Title: Proteins in spontaneously released extracellular vesicles from differentiated human PLB-985 cells, isolated by size-exclusion chromatography (rows 1–287 of 1436)

Vesicles released without fungal challenge by dimethylformamide-differentiated, neutrophil-like PLB-985 cells were purified from culture supernatant. The supernatant was concentrated on a 100 kDa filter and then run on a size-exclusion column, which separates vesicles from smaller soluble proteins. This preparation was intended to give purer vesicles than pelleting by centrifugation.

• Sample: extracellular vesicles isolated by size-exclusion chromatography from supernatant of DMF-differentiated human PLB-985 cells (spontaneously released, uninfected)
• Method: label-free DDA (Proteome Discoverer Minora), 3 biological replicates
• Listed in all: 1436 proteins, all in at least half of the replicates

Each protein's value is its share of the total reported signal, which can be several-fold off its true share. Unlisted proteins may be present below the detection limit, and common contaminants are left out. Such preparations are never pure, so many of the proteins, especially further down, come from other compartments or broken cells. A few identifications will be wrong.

1. H4C1 – Histone H4 [P62805] [22%]
2. MPO – Myeloperoxidase [P05164] [11%]
3. H2BC12L – Histone H2B type F-S [P57053] [4.2%]
4. S100A8 – Protein S100-A8 [P05109] [3.1%]
5. H2BC21 – Histone H2B type 2-E [Q16778] [2.9%]
6. MSN – Moesin [P26038] [2.6%]
7. HSPD1 – 60 kDa heat shock protein, mitochondrial [A0A7I2V599] [2.4%]
8. H3-2 – Histone HIST2H3PS2 [A0A590UJL8] [2%]
9. S100A9 – Protein S100-A9 [P06702] [1.9%]
10. HNRNPM – Heterogeneous nuclear ribonucleoprotein M [A0A087X0X3] [1.7%]
11. CYRIB – CYFIP-related Rac1 interactor B [Q9NUQ9] [1.1%]
12. MYH9 – Myosin-9 [P35579] [1.1%]
13. MACROH2A1 – Core histone macro-H2A.1 [O75367] [1.1%]
14. H2AZ2 – Histone H2A.V [Q71UI9] [1%]
15. PLCG2 – 1-phosphatidylinositol 4,5-bisphosphate phosphodiesterase gamma-2 [P16885] [1%]
16. H2AC21 – Histone H2A type 2-B [Q8IUE6] [0.89%]
17. LCP1 – Plastin-2 [P13796] [0.89%]
18. GAPDH – Glyceraldehyde-3-phosphate dehydrogenase [P04406] [0.67%]
19. HSPA8 – Heat shock cognate 71 kDa protein [P11142] [0.65%]
20. ARHGDIB – Rho GDP-dissociation inhibitor 2 [P52566] [0.62%]
21. ENO1 – Alpha-enolase [P06733] [0.52%]
22. ALDOA – Fructose-bisphosphate aldolase A [P04075] [0.51%]
23. HP1BP3 – Heterochromatin protein 1-binding protein 3 [Q5SSJ5] [0.51%]
24. ANXA6 – Annexin A6 [P08133] [0.47%]
25. ITGB2 – Integrin beta [A0A494C0X7] [0.45%]
26. RPS27A – Ubiquitin-40S ribosomal protein S27a [J3QTR3] [0.44%]
27. P4HB – Protein disulfide-isomerase [P07237] [0.4%]
28. CLIC1 – Chloride intracellular channel protein 1 [O00299] [0.39%]
29. CAB39 – Calcium-binding protein 39 [Q9Y376] [0.38%]
30. ANPEP – Aminopeptidase N [P15144] [0.37%]
31. CAT – Catalase [P04040] [0.36%]
32. TKT – Transketolase [P29401] [0.35%]
33. ATP1A1 – Sodium/potassium-transporting ATPase subunit alpha-1 [P05023] [0.35%]
34. TOP1 – DNA topoisomerase 1 [P11387] [0.34%]
35. ANXA1 – Annexin A1 [P04083] [0.32%]
36. H1-2 – Histone H1.2 [P16403] [0.32%]
37. PDCD6IP – Programmed cell death 6-interacting protein [Q8WUM4] [0.31%]
38. PTPRC – Receptor-type tyrosine-protein phosphatase C [P08575] [0.31%]
39. LDHB – L-lactate dehydrogenase [A0A5F9ZHM4] [0.3%]
40. PGK1 – Phosphoglycerate kinase 1 [P00558] [0.29%]
41. CFL1 – Cofilin-1 [P23528] [0.29%]
42. HSPA5 – Endoplasmic reticulum chaperone BiP [P11021] [0.27%]
43. IQGAP1 – Ras GTPase-activating-like protein IQGAP1 [P46940] [0.27%]
44. ANXA5 – Annexin A5 [P08758] [0.26%]
45. GNAI2 – Guanine nucleotide-binding protein G(i) subunit alpha-2 [P04899] [0.26%]
46. SPN – Leukosialin [P16150] [0.26%]
47. EEF1A1 – Elongation factor 1-alpha 1 [P68104] [0.23%]
48. ANXA11 – Annexin A11 [P50995] [0.23%]
49. RP2 – Protein XRP2 [O75695] [0.23%]
50. BSG – Basigin [P35613] [0.22%]
51. ICAM3 – Intercellular adhesion molecule 3 [P32942] [0.21%]
52. PPIA – Peptidyl-prolyl cis-trans isomerase A [P62937] [0.21%]
53. RPL6 – Large ribosomal subunit protein eL6 [Q02878] [0.21%]
54. SLC16A3 – Monocarboxylate transporter 4 [O15427] [0.2%]
55. SERPINB6 – Serpin B6 [P35237] [0.19%]
56. CALR – Calreticulin [P27797] [0.19%]
57. EHD1 – EH domain-containing protein 1 [Q9H4M9] [0.19%]
58. HSP90B1 – Endoplasmin [P14625] [0.19%]
59. ACTN4 – Alpha-actinin-4 [O43707] [0.19%]
60. CORO1A – Coronin-1A [P31146] [0.18%]
61. ITGB1 – Fibronectin receptor subunit beta [E7EUI6] [0.18%]
62. H1-4 – Histone H1.4 [P10412] [0.17%]
63. RHOG – Rho-related GTP-binding protein RhoG [P84095] [0.17%]
64. PGD – 6-phosphogluconate dehydrogenase, decarboxylating [P52209] [0.17%]
65. GSN – Gelsolin [P06396] [0.17%]
66. TPI1 – Triosephosphate isomerase [P60174] [0.17%]
67. RPL4 – Large ribosomal subunit protein uL4 [P36578] [0.17%]
68. HSP90AA1 – Heat shock protein HSP 90-alpha [P07900] [0.16%]
69. SHMT2 – Serine hydroxymethyltransferase, mitochondrial [P34897] [0.16%]
70. LDHA – L-lactate dehydrogenase A chain [P00338] [0.16%]
71. RPL7 – Large ribosomal subunit protein uL30 [P18124] [0.16%]
72. RAC2 – Ras-related C3 botulinum toxin substrate 2 [P15153] [0.16%]
73. TNPO1 – Transportin-1 [Q92973] [0.16%]
74. PTPN6 – Tyrosine-protein phosphatase non-receptor type 6 [P29350] [0.16%]
75. S100A4 – Protein S100-A4 [P26447] [0.16%]
76. EZR – Ezrin [P15311] [0.15%]
77. ITGAL – Integrin alpha-L [P20701] [0.15%]
78. CORO1C – Coronin-1C [Q9ULV4] [0.15%]
79. MYO1G – Unconventional myosin-Ig [B0I1T2] [0.15%]
80. NCKAP1L – Nck-associated protein 1-like [P55160] [0.14%]
81. PFN1 – Profilin-1 [P07737] [0.14%]
82. TPP2 – Tripeptidyl-peptidase 2 [P29144] [0.13%]
83. PYGL – Glycogen phosphorylase, liver form [P06737] [0.13%]
84. PDIA3 – Protein disulfide-isomerase A3 [P30101] [0.13%]
85. RPL7A – Large ribosomal subunit protein eL8 [P62424] [0.13%]
86. HSP90AB1 – Heat shock protein HSP 90-beta [P08238] [0.13%]
87. NHERF1 – Na(+)/H(+) exchange regulatory cofactor NHE-RF1 [O14745] [0.13%]
88. XRCC6 – X-ray repair cross-complementing protein 6 [P12956] [0.13%]
89. CD53 – Leukocyte surface antigen CD53 [P19397] [0.13%]
90. CES1 – Liver carboxylesterase 1 [P23141] [0.13%]
91. RPS4X – Small ribosomal subunit protein eS4, X isoform [P62701] [0.13%]
92. ADAM10 – Disintegrin and metalloproteinase domain-containing protein 10 [O14672] [0.13%]
93. CTSD – Cathepsin D [F8W787] [0.12%]
94. RPL10A – Large ribosomal subunit protein uL1 [P62906] [0.12%]
95. CCT8 – T-complex protein 1 subunit theta [P50990] [0.12%]
96. CCT6A – T-complex protein 1 subunit zeta [P40227] [0.11%]
97. PGAM1 – Phosphoglycerate mutase 1 [P18669] [0.11%]
98. MYL12B – Myosin regulatory light chain 12B [O14950] [0.11%]
99. ITGAM – Integrin alpha-M [P11215] [0.11%]
100. SERPINB1 – Leukocyte elastase inhibitor [P30740] [0.11%]
101. RPL8 – Large ribosomal subunit protein uL2 [P62917] [0.11%]
102. RPS16 – 40S ribosomal protein S16 [M0R210] [0.11%]
103. TLN1 – Talin-1 [Q9Y490] [0.11%]
104. XRCC5 – X-ray repair cross-complementing protein 5 [P13010] [0.1%]
105. ACTR3 – Actin-related protein 3 [P61158] [0.1%]
106. TAGLN2 – Transgelin-2 [P37802] [0.099%]
107. GNAQ – Guanine nucleotide-binding protein G(q) subunit alpha [P50148] [0.098%]
108. CD47 – Leukocyte surface antigen CD47 [Q08722] [0.097%]
109. RPL18 – 60S ribosomal protein L18 [H0YHA7] [0.097%]
110. TALDO1 – Transaldolase [P37837] [0.095%]
111. LAMP1 – Lysosome-associated membrane glycoprotein 1 [P11279] [0.095%]
112. CLTC – Clathrin heavy chain [A0A087WVQ6] [0.094%]
113. ARPC3 – Actin-related protein 2/3 complex subunit 3 [O15145] [0.094%]
114. CCT2 – T-complex protein 1 subunit beta [P78371] [0.093%]
115. STOM – Stomatin [P27105] [0.092%]
116. CANX – Calnexin [P27824] [0.089%]
117. ATP1B3 – Sodium/potassium-transporting ATPase subunit beta-3 [P54709] [0.089%]
118. YWHAZ – 14-3-3 protein zeta/delta [P63104] [0.087%]
119. PDCD6 – Programmed cell death protein 6 [O75340] [0.087%]
120. GANAB – Neutral alpha-glucosidase AB [Q14697] [0.086%]
121. G6PD – Glucose-6-phosphate 1-dehydrogenase [P11413] [0.085%]
122. ARPC2 – Actin-related protein 2/3 complex subunit 2 [O15144] [0.084%]
123. GNG5 – Guanine nucleotide-binding protein G(I)/G(S)/G(O) subunit gamma-5 [P63218] [0.083%]
124. ACTR2 – Actin-related protein 2 [P61160] [0.082%]
125. GPI – Glucose-6-phosphate isomerase [P06744] [0.081%]
126. RHOA – Transforming protein RhoA [P61586] [0.081%]
127. RPL27 – Large ribosomal subunit protein eL27 [P61353] [0.08%]
128. RPL15 – Large ribosomal subunit protein eL15 [P61313] [0.079%]
129. ADGRE5 – Adhesion G protein-coupled receptor E5 [P48960] [0.079%]
130. PRDX1 – Peroxiredoxin-1 [Q06830] [0.079%]
131. EPB41L3 – Band 4.1-like protein 3 [Q9Y2J2] [0.079%]
132. RPS9 – Small ribosomal subunit protein uS4 [P46781] [0.078%]
133. MYL6 – Myosin light polypeptide 6 [F8W1R7] [0.078%]
134. TCP1 – T-complex protein 1 subunit alpha [P17987] [0.076%]
135. FASN – Fatty acid synthase [P49327] [0.075%]
136. UGP2 – UTP--glucose-1-phosphate uridylyltransferase [A0A7I2YQ74] [0.075%]
137. CCT7 – T-complex protein 1 subunit eta [Q99832] [0.075%]
138. RPLP0 – Large ribosomal subunit protein uL10 [P05388] [0.074%]
139. COTL1 – Coactosin-like protein [Q14019] [0.074%]
140. FLNA – Filamin-A [P21333] [0.074%]
141. FTL – Ferritin light chain [P02792] [0.073%]
142. GNAS – Guanine nucleotide-binding protein G(s) subunit alpha isoforms XLas [Q5JWF2] [0.073%]
143. QARS1 – Glutaminyl-tRNA synthetase [A0A1B0GVU9] [0.072%]
144. CD101 – Immunoglobulin superfamily member 2 [Q93033] [0.071%]
145. VCP – Transitional endoplasmic reticulum ATPase [P55072] [0.071%]
146. WDR1 – WD repeat-containing protein 1 [O75083] [0.071%]
147. FCAR – Immunoglobulin alpha Fc receptor [A0A0G2JNS3] [0.071%]
148. GSTP1 – Glutathione S-transferase P [P09211] [0.07%]
149. RPL35A – Large ribosomal subunit protein eL33 [P18077] [0.07%]
150. WAS – Actin nucleation-promoting factor WAS [P42768] [0.07%]
151. EEF2 – Elongation factor 2 [P13639] [0.069%]
152. RPS3 – Small ribosomal subunit protein uS3 [P23396] [0.069%]
153. ARPC1B – Actin-related protein 2/3 complex subunit 1B [O15143] [0.068%]
154. SLC3A2 – 4F2 cell-surface antigen heavy chain [F5GZS6] [0.068%]
155. CCT3 – T-complex protein 1 subunit gamma [P49368] [0.068%]
156. GLIPR2 – Golgi-associated plant pathogenesis-related protein 1 [Q9H4G4] [0.067%]
157. STK10 – Serine/threonine-protein kinase 10 [O94804] [0.066%]
158. ANXA4 – Annexin A4 [P09525] [0.066%]
159. ATP5F1C – ATP synthase F(1) complex subunit gamma, mitochondrial [P36542] [0.065%]
160. RPL13A – Large ribosomal subunit protein uL13 [P40429] [0.064%]
161. MDH1 – Malate dehydrogenase, cytoplasmic [P40925] [0.064%]
162. CAPZB – F-actin-capping protein subunit beta [P47756] [0.064%]
163. CD82 – CD82 antigen [P27701] [0.064%]
164. ACLY – ATP-citrate synthase [P53396] [0.062%]
165. PSMB8 – Proteasome subunit beta type-8 [P28062] [0.062%]
166. GNB1 – Guanine nucleotide-binding protein G(I)/G(S)/G(T) subunit beta-1 [P62873] [0.062%]
167. ARPC4 – Actin-related protein 2/3 complex subunit 4 [P59998] [0.062%]
168. PPIB – Peptidyl-prolyl cis-trans isomerase B [P23284] [0.061%]
169. FERMT3 – Fermitin family homolog 3 [Q86UX7] [0.06%]
170. GGT1 – Glutathione hydrolase 1 proenzyme [P19440] [0.059%]
171. RPL13 – Large ribosomal subunit protein eL13 [P26373] [0.059%]
172. HADH – Hydroxyacyl-coenzyme A dehydrogenase, mitochondrial [Q16836] [0.059%]
173. TPM3 – Tropomyosin alpha-3 chain [P06753] [0.059%]
174. OLA1 – Obg-like ATPase 1 [Q9NTK5] [0.058%]
175. RAN – GTP-binding nuclear protein Ran [B5MDF5] [0.058%]
176. CD59 – CD59 glycoprotein [A0A2U3TZL5] [0.057%]
177. EPRS1 – Bifunctional glutamate/proline--tRNA ligase [P07814] [0.057%]
178. IARS1 – Isoleucyl-tRNA synthetase [J3KR24] [0.056%]
179. CTSG – Cathepsin G [P08311] [0.056%]
180. LMNA – Prelamin-A/C [P02545] [0.056%]
181. RPL31 – 60S ribosomal protein L31 [H7C2W9] [0.056%]
182. AHCY – Adenosylhomocysteinase [P23526] [0.055%]
183. RPS2 – Small ribosomal subunit protein uS5 [P15880] [0.055%]
184. CDC42 – Cell division control protein 42 homolog [P60953] [0.054%]
185. CCT5 – T-complex protein 1 subunit epsilon [P48643] [0.054%]
186. VAMP8 – Vesicle-associated membrane protein 8 [Q9BV40] [0.054%]
187. RPL3 – Large ribosomal subunit protein uL3 [P39023] [0.054%]
188. CYBA – Cytochrome b-245 light chain [P13498] [0.054%]
189. DIP2B – Disco-interacting protein 2 homolog B [Q9P265] [0.054%]
190. TUBB – Tubulin beta chain [Q5JP53] [0.054%]
191. AK2 – Adenylate kinase 2, mitochondrial [P54819] [0.053%]
192. M6PR – Cation-dependent mannose-6-phosphate receptor [P20645] [0.053%]
193. CYBB – NADPH oxidase 2 [P04839] [0.052%]
194. NCL – Nucleolin [P19338] [0.052%]
195. RPL27A – 60S ribosomal protein L27a [E9PLL6] [0.051%]
196. HNRNPU – Heterogeneous nuclear ribonucleoprotein U [Q00839] [0.05%]
197. CCT4 – T-complex protein 1 subunit delta [P50991] [0.049%]
198. GNA13 – Guanine nucleotide-binding protein subunit alpha-13 [Q14344] [0.048%]
199. YWHAE – 14-3-3 protein epsilon [P62258] [0.047%]
200. RPS3A – Small ribosomal subunit protein eS1 [P61247] [0.047%]
201. NPM1 – Nucleophosmin [A0A7I2V5S2] [0.047%]
202. ITGA6 – Integrin alpha-6 [P23229] [0.047%]
203. RAB7A – Ras-related protein Rab-7a [P51149] [0.046%]
204. RPL32 – 60S ribosomal protein L32 [D3YTB1] [0.046%]
205. RDX – Radixin [A0A2R8Y5S7] [0.045%]
206. PSMA1 – Proteasome subunit alpha type-1 [P25786] [0.045%]
207. PACSIN2 – Protein kinase C and casein kinase substrate in neurons protein 2 [Q9UNF0] [0.045%]
208. PNP – Purine nucleoside phosphorylase [P00491] [0.044%]
209. B2M – Beta-2-microglobulin [P61769] [0.044%]
210. RPS8 – Small ribosomal subunit protein eS8 [P62241] [0.044%]
211. RPL10 – Large ribosomal subunit protein uL16 [P27635] [0.043%]
212. SSBP1 – Single-stranded DNA-binding protein, mitochondrial [Q04837] [0.043%]
213. PSMA7 – Proteasome subunit alpha type-7 [O14818] [0.043%]
214. S100A11 – Protein S100-A11 [P31949] [0.043%]
215. RPS11 – Small ribosomal subunit protein uS17 [P62280] [0.043%]
216. KOW – KOW domain-containing protein [J3QQQ9] [0.042%]
217. RAB10 – Ras-related protein Rab-10 [P61026] [0.042%]
218. YWHAG – 14-3-3 protein gamma [P61981] [0.042%]
219. DNAJA2 – DnaJ homolog subfamily A member 2 [O60884] [0.042%]
220. HSPE1 – 10 kDa heat shock protein, mitochondrial [P61604] [0.041%]
221. RPL14 – Large ribosomal subunit protein eL14 [P50914] [0.041%]
222. MNDA – Myeloid cell nuclear differentiation antigen [P41218] [0.041%]
223. RPS5 – 40S ribosomal protein S5 [M0R0F0] [0.041%]
224. EEF1G – Elongation factor 1-gamma [P26641] [0.04%]
225. PKN1 – Serine/threonine-protein kinase N1 [Q16512] [0.04%]
226. RPL12 – Large ribosomal subunit protein uL11 [P30050] [0.04%]
227. RPL18A – 60S ribosomal protein L18a [M0R3D6] [0.04%]
228. PSMB1 – Proteasome subunit beta type-1 [P20618] [0.04%]
229. ARF3 – ADP-ribosylation factor 3 [P61204] [0.04%]
230. FDPS – Farnesyl pyrophosphate synthase [P14324] [0.04%]
231. F11R – Junctional adhesion molecule A [Q9Y624] [0.039%]
232. RAB11B – Ras-related protein Rab-11B [Q15907] [0.039%]
233. UBA1 – Ubiquitin-like modifier-activating enzyme 1 [P22314] [0.039%]
234. PARK7 – Parkinson disease protein 7 [Q99497] [0.039%]
235. SELPLG – P-selectin glycoprotein ligand 1 [Q14242] [0.039%]
236. Gamma-glutamylcyclotransferase – Gamma-glutamylcyclotransferase [M0QZK8] [0.039%]
237. HSPA9 – Stress-70 protein, mitochondrial [A0A7I2V2G2] [0.039%]
238. RPS25 – Small ribosomal subunit protein eS25 [P62851] [0.039%]
239. YWHAB – 14-3-3 protein beta/alpha [P31946] [0.039%]
240. HNRNPC – Heterogeneous nuclear ribonucleoproteins C1/C2 [B4DY08] [0.039%]
241. CAPZA1 – F-actin-capping protein subunit alpha-1 [P52907] [0.038%]
242. FTH1 – Ferritin heavy chain [P02794] [0.038%]
243. PSMA4 – Proteasome subunit alpha type-4 [P25789] [0.037%]
244. RPS18 – Small ribosomal subunit protein uS13 [P62269] [0.037%]
245. SPTAN1 – Spectrin alpha chain, non-erythrocytic 1 [Q13813] [0.036%]
246. ACTN1 – Alpha-actinin-1 [P12814] [0.036%]
247. GNAI3 – Guanine nucleotide-binding protein G(i) subunit alpha-3 [P08754] [0.036%]
248. VCL – Vinculin [P18206] [0.036%]
249. MYO1F – Unconventional myosin-If [O00160] [0.036%]
250. PSMA5 – Proteasome subunit alpha type-5 [P28066] [0.036%]
251. PTPRJ – Receptor-type tyrosine-protein phosphatase eta [Q12913] [0.035%]
252. SNTB1 – Beta-1-syntrophin [Q13884] [0.035%]
253. ACTB – Actin, cytoplasmic 1 [A0A2R8Y793] [0.035%]
254. NAMPT – Nicotinamide phosphoribosyltransferase [P43490] [0.035%]
255. SLC1A5 – Neutral amino acid transporter B(0) [Q15758] [0.035%]
256. ESD – S-formylglutathione hydrolase [U3KQT1] [0.035%]
257. CD63 – Tetraspanin [F8VWK8] [0.035%]
258. RTN3 – Reticulon-3 [O95197] [0.034%]
259. FCER1G – High affinity immunoglobulin epsilon receptor subunit gamma [P30273] [0.034%]
260. HLA-A – HLA class I histocompatibility antigen, A alpha chain [P04439] [0.034%]
261. SMPDL3B – Acid sphingomyelinase-like phosphodiesterase 3b [Q92485] [0.033%]
262. RAB27A – Ras-related protein Rab-27A [P51159] [0.033%]
263. ITGA5 – Integrin alpha-5 [P08648] [0.033%]
264. AZU1 – Azurocidin [P20160] [0.033%]
265. BST1 – ADP-ribosyl cyclase/cyclic ADP-ribose hydrolase 2 [Q10588] [0.033%]
266. MDH2 – Malate dehydrogenase, mitochondrial [P40926] [0.033%]
267. LYZ – Lysozyme C [P61626] [0.033%]
268. SRI – Sorcin [P30626] [0.032%]
269. ALDOC – Fructose-bisphosphate aldolase C [P09972] [0.032%]
270. GRK6 – G protein-coupled receptor kinase 6 [P43250] [0.032%]
271. GSTO1 – Glutathione S-transferase omega-1 [P78417] [0.032%]
272. ATP2B4 – Plasma membrane calcium-transporting ATPase 4 [P23634] [0.032%]
273. C5AR1 – C5a anaphylatoxin chemotactic receptor 1 [P21730] [0.032%]
274. IGF2R – Cation-independent mannose-6-phosphate receptor [P11717] [0.031%]
275. RPL36 – Large ribosomal subunit protein eL36 [Q9Y3U8] [0.031%]
276. PEBP1 – Phosphatidylethanolamine-binding protein 1 [P30086] [0.031%]
277. RPL17 – 60S ribosomal protein L17 [J3KRX5] [0.031%]
278. PDIA4 – Protein disulfide-isomerase A4 [P13667] [0.031%]
279. SNRNP200 – U5 small nuclear ribonucleoprotein 200 kDa helicase [O75643] [0.031%]
280. PECAM1 – Platelet endothelial cell adhesion molecule [P16284] [0.031%]
281. CD33 – Myeloid cell surface antigen CD33 [P20138] [0.031%]
282. YWHAH – 14-3-3 protein eta [Q04917] [0.031%]
283. ANXA7 – Annexin A7 [P20073] [0.03%]
284. SLC16A1 – Monocarboxylate transporter 1 [P53985] [0.03%]
285. ACSL4 – Long-chain-fatty-acid--CoA ligase 4 [O60488] [0.029%]
286. ATP2A3 – Sarcoplasmic/endoplasmic reticulum calcium ATPase 3 [Q93084] [0.029%]
287. TUBB4B – Tubulin beta-4B chain [P68371] [0.029%]

Core and variant histones, including H4, H2B, H3, H2A.Z and macroH2A.1, sit alongside myeloperoxidase at the top, which points to chromatin co-isolating with the vesicles. The vesicle biogenesis protein ALIX (PDCD6IP) and leukocyte surface proteins such as leukosialin and CD45 are also present.